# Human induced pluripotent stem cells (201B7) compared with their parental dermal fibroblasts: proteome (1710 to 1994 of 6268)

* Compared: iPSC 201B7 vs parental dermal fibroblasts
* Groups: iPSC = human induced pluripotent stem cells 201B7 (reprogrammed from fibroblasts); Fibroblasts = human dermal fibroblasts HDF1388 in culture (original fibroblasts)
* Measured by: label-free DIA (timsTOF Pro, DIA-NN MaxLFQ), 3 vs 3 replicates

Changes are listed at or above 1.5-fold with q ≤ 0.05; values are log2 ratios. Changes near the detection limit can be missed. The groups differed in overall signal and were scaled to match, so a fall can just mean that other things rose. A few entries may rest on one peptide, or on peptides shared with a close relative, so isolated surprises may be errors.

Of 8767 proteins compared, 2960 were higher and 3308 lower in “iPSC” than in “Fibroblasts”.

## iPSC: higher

| symbol | log2 ratio |
| --- | --- |
| WRAP53 | +2.1 |
| EIF5A | +2.1 |
| TTC19 | +2.1 |
| POT1 | +2.1 |
| C6orf132 | +2.1 |
| URB1 | +2.1 |
| CTCF | +2.1 |
| AACS | +2.1 |
| MCRS1 | +2.1 |
| HDAC2 | +2.0 |
| ASNS | +2.0 |
| CLP1 | +2.0 |
| CHML | +2.0 |
| REPIN1 | +2.0 |
| PACC1 | +2.0 |
| LIG1 | +2.0 |
| PLTP | +2.0 |
| FNBP1L | +2.0 |
| ZNF451 | +2.0 |
| TARBP2 | +2.0 |
| POLR1H | +2.0 |
| ARV1 | +2.0 |
| TTI1 | +2.0 |
| GTF3C4 | +2.0 |
| GTF2E2 | +2.0 |
| UTP3 | +2.0 |
| USP36 | +2.0 |
| SP1 | +2.0 |
| YJU2 | +2.0 |
| PTCD1 | +2.0 |
| HAUS2 | +2.0 |
| RBIS | +2.0 |
| CSTF3 | +2.0 |
| RBMX2 | +2.0 |
| TSC22D3 | +2.0 |
| GNL3L | +2.0 |
| FUS | +2.0 |
| ALG3 | +2.0 |
| ZCCHC9 | +2.0 |
| PRIM1 | +2.0 |
| NRF1 | +2.0 |
| EIF1B | +2.0 |
| SMC6 | +2.0 |
| LYAR | +2.0 |
| DDX39B | +2.0 |
| LYPLA2 | +2.0 |
| FAM193A | +2.0 |
| TOE1 | +2.0 |
| HNRNPD | +2.0 |
| BRD4 | +2.0 |
| GTSE1 | +2.0 |
| SORT1 | +2.0 |
| DCUN1D5 | +2.0 |
| CHD4 | +2.0 |
| RSF1 | +2.0 |
| RSL1D1 | +2.0 |
| MTREX | +2.0 |
| NCAPD2 | +2.0 |
| GSTCD | +2.0 |
| POLR1G | +2.0 |
| VPS13B | +2.0 |
| TRMT61A | +2.0 |
| U2SURP | +2.0 |
| CEBPZ | +2.0 |
| NSMCE1 | +2.0 |
| TIMM8B | +2.0 |
| PGR | +2.0 |
| MFAP1 | +2.0 |
| NR2C1 | +2.0 |
| YEATS4 | +2.0 |
| GRIPAP1 | +2.0 |

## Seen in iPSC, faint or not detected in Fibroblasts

| gene | replicates detected |
| --- | --- |
| FSHR | 3/3 |
| SHANK2 | 3/3 |
| ZGPAT | 3/3 |
| CENPO | 3/3 |
| PPFIA4 | 3/3 |
| PTCD2 | 3/3 |
| GCHFR | 3/3 |
| BCL9 | 3/3 |
| SUV39H1 | 3/3 |
| DEPDC1B | 3/3 |
| GMNN | 3/3 |
| KCNA6 | 3/3 |
| PTCH1 | 3/3 |
| NAP1L3 | 3/3 |
| HERC5 | 3/3 |
| CYP26A1 | 3/3 |
| GPC2 | 3/3 |
| TAF1C | 3/3 |
| GABRB3 | 3/3 |
| GRHL2 | 3/3 |
| ICA1 | 3/3 |
| RIMS3 | 3/3 |
| ST14 | 3/3 |
| FBXL19 | 3/3 |
| ZC3H8 | 3/3 |
| FAR2 | 3/3 |
| CCDC39 | 3/3 |
| ZNF628 | 3/3 |
| FBN3 | 3/3 |
| FGFBP3 | 3/3 |
| C9orf72 | 3/3 |
| ASF1B | 3/3 |
| ZBTB39 | 3/3 |
| SSBP3 | 3/3 |
| EPHX2 | 3/3 |
| FBXL6 | 3/3 |
| NPAT | 3/3 |
| SDHAF4 | 3/3 |
| C1orf226 | 3/3 |
| RAP1GAP2 | 3/3 |
| PLPP2 | 3/3 |
| MCRIP2 | 3/3 |
| AGAP1 | 3/3 |
| FAM133B | 3/3 |
| H3Y2 | 3/3 |
| PIM2 | 3/3 |
| PPM1E | 3/3 |
| EIF2AK1 | 3/3 |
| NAV2 | 3/3 |
| PPM1L | 3/3 |
| DONSON | 3/3 |
| KIAA1671 | 3/3 |
| ARHGAP42 | 3/3 |
| STON2 | 3/3 |
| ZNF738 | 3/3 |
| CUZD1 | 3/3 |
| CPXM1 | 3/3 |
| PWWP2A | 3/3 |
| PPM1D | 3/3 |
| TCEAL5 | 3/3 |
| SARDH | 3/3 |
| FAM83F | 3/3 |
| CEP135 | 3/3 |
| VGF | 3/3 |
| FAM222B | 3/3 |
| ZNF195 | 3/3 |
| PLCG2 | 3/3 |
| CDK11A | 3/3 |
| CEP78 | 3/3 |
| ADSS1 | 3/3 |
| SEZ6L2 | 3/3 |

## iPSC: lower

| gene name | log2 ratio |
| --- | --- |
| CDC42EP2 | -2.7 |
| SUN2 | -2.7 |
| LRRTM1 | -2.7 |
| PLAU | -2.7 |
| RIPOR2 | -2.7 |
| CAPNS1 | -2.7 |
| KATNAL1 | -2.7 |
| LMF2 | -2.7 |
| OPLAH | -2.7 |
| CPTP | -2.7 |
| CASP7 | -2.7 |
| HSD17B11 | -2.7 |
| ANXA6 | -2.7 |
| ANXA11 | -2.7 |
| CD99 | -2.6 |
| ACIN1 | -2.6 |
| ITGB5 | -2.6 |
| EVI5 | -2.6 |
| AGFG2 | -2.6 |
| ADCY7 | -2.6 |
| MT1E | -2.6 |
| FOXP1 | -2.6 |
| MAP2K1 | -2.6 |
| BRI3 | -2.6 |
| P4HA2 | -2.6 |
| DENND5A | -2.6 |
| CD46 | -2.6 |
| CYB5D2 | -2.6 |
| TCP11L1 | -2.6 |
| TPD52L2 | -2.6 |
| ALDH3B1 | -2.6 |
| NIBAN1 | -2.6 |
| CALD1 | -2.6 |
| SLC25A20 | -2.6 |
| VAMP3 | -2.6 |
| TDRD7 | -2.6 |
| PML | -2.6 |
| NTM | -2.6 |
| R3HDM4 | -2.6 |
| BAD | -2.6 |
| CELSR3 | -2.6 |
| HLA-A | -2.6 |
| REEP3 | -2.6 |
| COL12A1 | -2.6 |
| STRN3 | -2.6 |
| PHLDB1 | -2.6 |
| TXNRD2 | -2.5 |
| SLC9A7 | -2.5 |
| FKBP14 | -2.5 |
| SARM1 | -2.5 |
| BFAR | -2.5 |
| PCYOX1 | -2.5 |
| PKIG | -2.5 |
| EEPD1 | -2.5 |
| SLC35B3 | -2.5 |
| STON1 | -2.5 |
| TAP1 | -2.5 |
| ARL6IP5 | -2.5 |
| DHX30 | -2.5 |
| TRPM4 | -2.5 |
| CLASP1 | -2.5 |
| PRKD1 | -2.5 |
| SOD2 | -2.5 |
| ENO3 | -2.5 |
| HOOK3 | -2.5 |
| ZC3HAV1L | -2.5 |
| HERC4 | -2.5 |
| OSBPL5 | -2.5 |
| NMRK1 | -2.5 |
| VKORC1 | -2.5 |
| SPIRE1 | -2.5 |

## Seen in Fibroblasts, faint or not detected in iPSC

| gene | replicates detected |
| --- | --- |
| MICALL2 | 3/3 |
| TMC2 | 3/3 |
| TMEM19 | 3/3 |
| CKLF | 3/3 |
| CCM2L | 3/3 |
| EFNA5 | 3/3 |
| F13A1 | 3/3 |
| OSMR | 3/3 |
| CFTR | 3/3 |
| TIGD4 | 3/3 |
| LYST | 3/3 |
| CFP | 3/3 |
| KAT2B | 3/3 |
| MASP1 | 3/3 |
| PROS1 | 3/3 |
| PBLD | 3/3 |
| ZEB2 | 3/3 |
| TMEM47 | 3/3 |
| FMO2 | 3/3 |
| ITGB3 | 3/3 |
| DNM3 | 3/3 |
| FHIP2B | 3/3 |
| AGPAT3 | 3/3 |
| SH3BP2 | 3/3 |
| ZNF503 | 3/3 |
| TICAM1 | 3/3 |
| TNFAIP8L3 | 3/3 |
| CYLD | 3/3 |
| CNTNAP2 | 3/3 |
| CNTN3 | 3/3 |
| ATXN1 | 3/3 |
| FGF16 | 3/3 |
| IFI44 | 3/3 |
| GAREM1 | 3/3 |
| FREM3 | 3/3 |
| MITF | 3/3 |
| SDCBP2 | 3/3 |
| TREX1 | 3/3 |
| SLC28A1 | 3/3 |
| COQ10B | 3/3 |
| ZCCHC24 | 3/3 |
| ZEB1 | 3/3 |
| COL15A1 | 3/3 |
| AMOTL2 | 3/3 |
| TMEM9B | 3/3 |
| SNED1 | 3/3 |
| PLCB1 | 3/3 |
| LTBP3 | 3/3 |
| MECOM | 3/3 |
| SLITRK5 | 3/3 |
| BBOF1 | 3/3 |
| CFH | 3/3 |
| FAM90A1 | 3/3 |
| CCN5 | 3/3 |
| HTRA3 | 3/3 |
| CD14 | 3/3 |
| DENND3 | 3/3 |
| CCDC83 | 3/3 |
| ITIH5 | 3/3 |
| TBC1D9 | 3/3 |
| COL9A2 | 3/3 |
| CPED1 | 3/3 |
| FAM20A | 3/3 |
| FOXO6 | 3/3 |
| STAT4 | 3/3 |
| CCDC185 | 3/3 |
| GBP4 | 3/3 |
| PRKCE | 3/3 |
| NEU2 | 3/3 |
| NPR3 | 3/3 |
| SCART1 | 3/3 |
| HABP2 | 3/3 |